== Lasp1 – LIM and SH3 domain protein 1 in Mus musculus (entries 1 to 281 of 563) ==

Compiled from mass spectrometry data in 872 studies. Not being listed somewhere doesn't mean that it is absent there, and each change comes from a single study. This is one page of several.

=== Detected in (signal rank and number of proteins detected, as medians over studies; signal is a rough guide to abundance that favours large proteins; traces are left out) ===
glomeruli | rank 95 of 9700 (1 study)
pancreatic cancer cells | rank 110 of 7100 (1 study)
skin fibroblasts | rank 99 of 5400 (1 study)
hepatoma cells | rank 130 of 8600 (1 study)
natural killer cells | rank 110 of 4600 (2 studies, 75 to 140)
cultured microglia | rank 140 of 7000 (1 study)
gonadal white adipocytes | rank 160 of 7600 (1 study)
renal proximal tubule cells | rank 87 of 2000 (1 study)
small cell lung cancer cells | rank 150 of 5700 (1 study)
osteoclasts | rank 120 of 3400 (1 study)
kidney glomerulus | rank 210 of 8800 (1 study)
mast cells | rank 180 of 6600 (1 study)
bEnd.3 cells | rank 180 of 5300 (2 studies, 170 to 200)
pancreatic cancer organoids | rank 180 of 5100 (1 study)
reprogrammed hepatocytes | rank 160 of 3800 (1 study)
RIL-175 cells | rank 120 of 1900 (1 study)
lung tumor-derived cells | rank 120 of 1800 (1 study)
cardiac endothelial cells | rank 130 of 2100 (1 study)
naive CD8+ T cells | rank 200 of 4700 (2 studies, 190 to 200)
podocytes | rank 230 of 5500 (2 studies, 74 to 380)
monocytic MDSCs | rank 140 of 1900 (1 study)
Hepa 1-6 cells | rank 260 of 6100 (2 studies, 230 to 280)
large intestine | rank 280 of 7300 (1 study)
induced regulatory T cells | rank 200 of 3800 (1 study)
AML12 cells | rank 210 of 4100 (3 studies, 130 to 410)
liver sinusoidal endothelial cells | rank 270 of 6500 (1 study)
Hoxb8-derived macrophages | rank 250 of 5100 (2 studies, 160 to 340)
bone marrow neutrophils | rank 220 of 4000 (3 studies, 210 to 300)
B cells | rank 270 of 6000 (3 studies, 240 to 1500)
activated CD4+ T cells | rank 240 of 4600 (2 studies, 180 to 310)
stomach | rank 320 of 7700 (3 studies, 280 to 470)
CD4+ T cells | rank 290 of 6100 (9 studies, middle half 140 to 510)
C2C12 cells | rank 290 of 6100 (2 studies, 240 to 340)
midbrain | rank 270 of 5100 (1 study)
blood myeloid cells | rank 300 of 6000 (1 study)
gonadal adipose tissue | rank 310 of 6400 (1 study)
naive CD4+ T cells | rank 230 of 3500 (4 studies, 85 to 340)
intestine | rank 310 of 6000 (4 studies, 180 to 1400)
MPC3 cells | rank 210 of 2500 (1 study)
cortico-hippocampal neurons | rank 260 of 3800 (1 study)
mesangial cells | rank 250 of 3500 (1 study)
sublingual gland | rank 260 of 3900 (1 study)
lung adenocarcinoma cells | rank 320 of 5500 (1 study)
subcutaneous white adipose tissue | rank 340 of 6100 (3 studies, 290 to 400)
tendon | rank 240 of 3000 (2 studies, 170 to 320)
mIMCD-3 cells | rank 320 of 5100 (2 studies, 290 to 360)
epididymal white adipose tissue | rank 320 of 4800 (5 studies, 200 to 480)
bone marrow monocytes | rank 300 of 4100 (1 study)
brain endothelial cells | rank 310 of 4300 (5 studies, 180 to 510)
pancreatic islets | rank 360 of 5700 (6 studies, 290 to 880)
BMA3.1A7 cells | rank 360 of 5500 (1 study)
tenocytes | rank 390 of 6200 (1 study)
kidney tubules | rank 380 of 6100 (2 studies, 340 to 430)
RAW264.7 cells (Mus musculus with Streptococcus suis) | rank 260 of 2800 (1 study)
cecum | rank 320 of 4200 (1 study)
immortalized bone marrow-derived macrophages | rank 330 of 4400 (5 studies, 220 to 520)
kidney abscess (Mus musculus with Staphylococcus aureus) | rank 230 of 2100 (1 study)
bone marrow-derived macrophages (Mus musculus with Mycobacterium avium) | rank 230 of 2100 (1 study)
lung | rank 360 of 5000 (22 studies, middle half 290 to 670)
blood basophils | rank 310 of 3700 (1 study)
spleen | rank 400 of 6100 (13 studies, middle half 280 to 640)
Renca cells | rank 160 of 920 (1 study)
forebrain | rank 360 of 4700 (2 studies, 280 to 430)
IMG microglial cells | rank 460 of 7700 (2 studies, 430 to 500)
T cells | rank 380 of 5100 (4 studies, 220 to 440)
Paneth cells | rank 360 of 4600 (1 study)
E0771 cells | rank 420 of 6000 (1 study)
Paneth cells (Mus musculus with Salmonella enterica) | rank 370 of 4600 (1 study)
pancreatic beta cells | rank 290 of 2700 (2 studies, 81 to 490)
visceral adipose tissue | rank 440 of 6300 (2 studies, 170 to 700)
MutuDC cells | rank 440 of 6400 (1 study)
sciatic nerve | rank 440 of 6400 (5 studies, 260 to 610)
myeloid-derived suppressor cells | rank 100 of 340 (1 study)
bone marrow-derived macrophages | rank 330 of 3600 (13 studies, middle half 170 to 430)
femur | rank 340 of 3700 (2 studies, 200 to 480)
NIH-3T3 cells | rank 380 of 4600 (8 studies, middle half 320 to 520)
calvarial osteoblasts | rank 400 of 4800 (1 study)
pericytes | rank 400 of 5000 (1 study)
cardiac outflow tract | rank 450 of 6200 (1 study)
prefrontal cortex | rank 430 of 5600 (4 studies, 230 to 710)
leukemia stem cells | rank 450 of 6100 (2 studies, 190 to 710)
inhibitory forebrain neurons | rank 360 of 3800 (1 study)
BV-2 cells | rank 450 of 6000 (5 studies, 360 to 660)
olfactory bulb | rank 360 of 3600 (3 studies, 320 to 750)
ventral tegmental area | rank 340 of 3200 (1 study)
spleen T cells | rank 340 of 3300 (1 study)
kidney medullary cells | rank 390 of 4200 (1 study)
J774A.1 cells | rank 460 of 5900 (1 study)
bone marrow inflammatory monocytes | rank 500 of 6700 (1 study)
γδT17 cells | rank 480 of 6100 (1 study)
liver endothelial cells | rank 390 of 4100 (1 study)
microglia | rank 470 of 5600 (10 studies, middle half 250 to 700)
colonic mucus | rank 240 of 1500 (1 study)
alveolar type 2 cells | rank 380 of 3700 (1 study)
motor cortex | rank 290 of 2100 (1 study)
3T3-L1 adipocytes | rank 340 of 3000 (1 study)
orthotopic ovarian tumor | rank 200 of 930 (1 study)
neural retina | rank 510 of 6200 (2 studies, 450 to 570)
aorta | rank 340 of 2800 (6 studies, 220 to 730)
brain interstitial fluid | rank 150 of 510 (1 study)
CD8+ T cells | rank 520 of 6500 (15 studies, middle half 390 to 1000)
cortical GFP-negative cells | rank 410 of 3900 (2 studies, 400 to 430)
Th2 cells | rank 560 of 7200 (2 studies, 390 to 730)
Hoxb8-derived neutrophils | rank 420 of 3900 (1 study)
peritoneal macrophages | rank 560 of 6800 (1 study)
posterior presomitic mesoderm | rank 590 of 7400 (1 study)
pelvis | rank 540 of 6100 (1 study)
proximal colon | rank 530 of 5900 (1 study)
KPK cells | rank 420 of 3700 (1 study)
cerebral cortex | rank 460 of 4400 (16 studies, middle half 320 to 560)
frontal cortex | rank 460 of 4200 (3 studies, 320 to 690)
embryonic fibroblasts | rank 490 of 4800 (26 studies, middle half 400 to 620)
cerebellum | rank 420 of 3500 (12 studies, middle half 380 to 480)
GT1-7 cells | rank 430 of 3700 (1 study)
spleen B cells | rank 540 of 5900 (2 studies, 440 to 640)
hematopoietic stem cells | rank 280 of 1500 (3 studies, 250 to 680)
brain | rank 480 of 4400 (46 studies, middle half 350 to 620)
glomerulus | rank 470 of 4200 (5 studies, 120 to 590)
forearm bone | rank 580 of 6400 (1 study)
hypothalamus | rank 460 of 3900 (9 studies, middle half 350 to 540)
abscess interface (Mus musculus with Staphylococcus aureus) | rank 340 of 2200 (1 study)
primary hepatocytes | rank 510 of 4900 (2 studies, 290 to 740)
MEF cells | rank 530 of 5100 (1 study)
small intestine | rank 580 of 6000 (2 studies, 210 to 940)
ileum | rank 450 of 3600 (2 studies, 410 to 480)
hippocampal neurons | rank 640 of 7300 (2 studies, 360 to 920)
lung tumor | rank 530 of 5000 (2 studies, 470 to 590)
primary neurons | rank 720 of 9200 (1 study)
spinal cord neural stem cells | rank 550 of 5400 (1 study)
cytotoxic T cells | rank 610 of 6600 (5 studies, 340 to 820)
cortex | rank 380 of 2500 (5 studies, 260 to 490)
distal colon | rank 590 of 6000 (1 study)
dentate gyrus | rank 470 of 3800 (2 studies, 470 to 480)
submandibular gland | rank 480 of 3900 (1 study)
lymph node fibroblastic reticular cells | rank 400 of 2800 (1 study)
spinal cord stem cell cultures | rank 540 of 4900 (1 study)
gastric epithelial cells | rank 520 of 4400 (1 study)
lineage-negative bone marrow cells | rank 500 of 4000 (1 study)
iKras PDAC cells | rank 560 of 5100 (1 study)
thymus | rank 700 of 7800 (3 studies, 430 to 990)
brainstem | rank 560 of 5000 (2 studies, 510 to 610)
bone marrow-derived dendritic cells | rank 430 of 2900 (2 studies, 410 to 450)
striatum | rank 550 of 4700 (11 studies, middle half 390 to 640)
LM3 cells | rank 610 of 5800 (1 study)
Purkinje cells | rank 420 of 2600 (1 study)
alveolar macrophages | rank 520 of 4000 (1 study)
muscle stem cells | rank 620 of 5900 (2 studies, 200 to 1000)
intestinal organoids | rank 550 of 4600 (3 studies, 390 to 3100)
pancreatic epithelial cells | rank 600 of 5400 (1 study)
prostate | rank 460 of 3100 (2 studies, 410 to 500)
thalamus | rank 600 of 5200 (2 studies, 570 to 640)
aortic arch | rank 370 of 1900 (2 studies, 290 to 450)
colon tuft cells | rank 240 of 830 (1 study)
preosteoclasts | rank 630 of 5600 (1 study)
colon enterocytes | rank 330 of 1500 (1 study)
AML cells | rank 640 of 5600 (1 study)
anterior presomitic mesoderm | rank 750 of 7500 (1 study)
CGR8 cells | rank 670 of 6000 (1 study)
muscle-tendon junction | rank 510 of 3400 (1 study)
CT26 cells | rank 400 of 2100 (1 study)
peripheral nerve | rank 470 of 2900 (1 study)
synovial fluid | rank 390 of 2000 (1 study)
subcutaneous adipose tissue | rank 700 of 6200 (2 studies, 400 to 1000)
blood progenitor cells | rank 810 of 8300 (1 study)
splenic CD4+ T cells | rank 370 of 1700 (1 study)
cecal submucosal edema | rank 410 of 2100 (1 study)
colon secretory progenitor cells | rank 310 of 1100 (1 study)
LLC cells | rank 680 of 5500 (1 study)
intestinal epithelial cells | rank 780 of 7300 (1 study)
kidney | rank 660 of 5200 (24 studies, middle half 510 to 1000)
MH22a cells | rank 730 of 6300 (1 study)
ileum (Mus musculus with Schistosoma mansoni) | rank 300 of 1100 (1 study)
hippocampus | rank 590 of 4100 (48 studies, middle half 460 to 840)
adipose tissue | rank 760 of 6500 (1 study)
colon absorptive progenitor cells | rank 380 of 1600 (1 study)
embryonic cerebral cortex | rank 740 of 6200 (2 studies, 570 to 920)
cortical neurons | rank 660 of 4900 (9 studies, middle half 480 to 760)
paw skin | rank 790 of 6900 (2 studies, 670 to 920)
thoracic aorta | rank 630 of 4400 (2 studies, 560 to 700)
neural stem cells | rank 570 of 3600 (4 studies, 430 to 1600)
cultured hippocampal neurons | rank 640 of 4400 (1 study)
aortic root | rank 480 of 2400 (1 study)
bone marrow | rank 500 of 2600 (5 studies, 380 to 590)
somites | rank 850 of 7500 (1 study)
colon crypt stem cells | rank 390 of 1600 (1 study)
embryonic stem cells | rank 690 of 5000 (25 studies, middle half 560 to 870)
lung neutrophils | rank 630 of 4000 (2 studies, 220 to 1000)
testis | rank 750 of 5500 (8 studies, middle half 610 to 1100)
splenic red pulp macrophages | rank 800 of 6400 (1 study)
preMegE bone marrow progenitors | rank 650 of 4200 (1 study)
fibroblasts | rank 800 of 6400 (2 studies, 450 to 1200)
liver | rank 690 of 4600 (92 studies, middle half 550 to 1000)
PMJ2-R cells | rank 190 of 370 (1 study)
small mesenteric artery | rank 330 of 1100 (1 study)
diaphragm | rank 800 of 6100 (1 study)
Pfa1 cells | rank 650 of 4100 (1 study)
mammary tumor cells | rank 540 of 2800 (2 studies, 500 to 580)
pluripotent stem cells | rank 860 of 7000 (1 study)
colon epithelium (Mus musculus with Citrobacter rodentium) | rank 820 of 6300 (1 study)
corpus callosum | rank 730 of 5100 (2 studies, 500 to 970)
glomerular endothelial cells | rank 650 of 4000 (1 study)
spinal cord | rank 590 of 3300 (5 studies, 430 to 940)
hepatocytes | rank 660 of 3900 (5 studies, 240 to 1600)
cochlea | rank 380 of 1300 (1 study)
granulosa cells | rank 600 of 3200 (1 study)
immortalized macrophages | rank 620 of 3400 (2 studies, 120 to 1100)
neuroblastoma tumor | rank 960 of 8200 (2 studies, 650 to 1300)
spinal cord macrophages | rank 970 of 8400 (1 study)
macrophages | rank 790 of 5500 (2 studies, 260 to 1300)
RAW264.7 cells | rank 670 of 3800 (6 studies, 210 to 1000)
jejunum | rank 810 of 5400 (3 studies, 430 to 2200)
pancreas | rank 950 of 7400 (2 studies, 940 to 960)
activated splenocytes | rank 790 of 5000 (1 study)
colon | rank 640 of 3300 (12 studies, middle half 440 to 920)
gastruloids | rank 800 of 5000 (1 study)
calvaria | rank 770 of 4600 (1 study)
B16-F10 cells | rank 980 of 7400 (1 study)
ML-1 cells | rank 960 of 7000 (1 study)
bone marrow-derived dendritic cells (Mus musculus with Murine coronavirus) | rank 590 of 2600 (1 study)
bronchoalveolar lavage fluid | rank 510 of 1900 (2 studies, 380 to 640)
right ventricle | rank 830 of 4900 (3 studies, 830 to 1700)
retina | rank 660 of 3100 (15 studies, middle half 490 to 800)
colon epithelial cells | rank 820 of 4700 (5 studies, 330 to 1100)
cortical projection neurons | rank 450 of 1400 (1 study)
C2C12 myotubes | rank 730 of 3700 (4 studies, 360 to 1300)
ovary | rank 1000 of 6900 (2 studies, 950 to 1100)
circle of Willis | rank 770 of 4000 (1 study)
EpH4 cells | rank 520 of 1800 (1 study)
embryo head | rank 1100 of 7400 (1 study)
KP-1 cells | rank 740 of 3600 (1 study)
small intestine epithelium | rank 810 of 4200 (2 studies, 510 to 1100)
activated B cells | rank 1100 of 7800 (2 studies, 910 to 1300)
kidney cortex | rank 520 of 1700 (2 studies, 310 to 720)
marginal zone B cells | rank 900 of 4900 (1 study)
C2C12 myoblasts | rank 540 of 1700 (1 study)
splenic marginal zone B cells | rank 910 of 4900 (1 study)
cortical neurons (Mus musculus with West Nile virus) | rank 900 of 4800 (1 study)
CLU177 cells | rank 840 of 4100 (1 study)
cortical astrocytes | rank 820 of 3900 (2 studies, 570 to 1100)
lymph node T cells | rank 1100 of 7000 (1 study)
nucleus accumbens | rank 550 of 1700 (4 studies, 430 to 680)
tail tendon | rank 650 of 2300 (1 study)
neural progenitor cells | rank 660 of 2400 (3 studies, 360 to 1100)
Hoxb8-FL cells | rank 690 of 2600 (1 study)
neocortex | rank 970 of 5100 (1 study)
tear fluid | rank 490 of 1300 (2 studies, 390 to 600)
dorsal root ganglion | rank 1200 of 7900 (3 studies, 1100 to 2200)
muscle | rank 820 of 3500 (2 studies, 780 to 870)
astrocytes | rank 1200 of 6800 (2 studies, 400 to 1900)
peritoneal exudate cells | rank 980 of 4700 (1 study)
Pfa1 embryonic fibroblasts | rank 620 of 1900 (1 study)
skin | rank 730 of 2600 (4 studies, 340 to 1200)
trachea | rank 520 of 1300 (1 study)
NCU10K cells | rank 870 of 3600 (1 study)
left ventricle | rank 1000 of 4800 (5 studies, 800 to 2400)
pre-B cells | rank 810 of 3000 (2 studies, 520 to 1100)
tibialis anterior muscle | rank 810 of 3000 (1 study)
activated T cells | rank 710 of 2300 (1 study)
brown adipose tissue | rank 1000 of 4500 (10 studies, middle half 830 to 1200)
cornea | rank 440 of 880 (1 study)
pulmonary artery smooth muscle cells | rank 710 of 2200 (1 study)
lens | rank 840 of 3100 (2 studies, 800 to 880)
T-cell blasts | rank 980 of 4100 (1 study)
right atrium | rank 1200 of 5500 (2 studies, 1000 to 1300)
MIN6 cells | rank 1200 of 5600 (2 studies, 1100 to 1200)
medial forebrain bundle | rank 600 of 1500 (1 study)
left atrium | rank 1100 of 5300 (2 studies, 1000 to 1300)
medial prefrontal cortex | rank 770 of 2400 (1 study)
colon (Mus musculus with Citrobacter rodentium) | rank 1100 of 4700 (1 study)
soleus muscle | rank 1100 of 4500 (6 studies, 430 to 2000)
lung fibroblasts | rank 1400 of 7100 (1 study)
primary myoblasts | rank 1200 of 5000 (2 studies, 1100 to 1200)
blastocyst | rank 1100 of 4300 (4 studies, 140 to 1300)
heart | rank 990 of 3700 (32 studies, middle half 860 to 1300)
preCFU-E bone marrow progenitors | rank 1100 of 4400 (1 study)
cornea (Mus musculus with Homo sapiens) | rank 480 of 830 (1 study)
saliva | rank 880 of 2700 (1 study)
fetal liver HSPCs | rank 1000 of 3800 (1 study)
forepaw | rank 1000 of 3500 (1 study)
embryo | rank 1300 of 5700 (1 study)
dentate gyrus granule cell layer | rank 1100 of 3700 (1 study)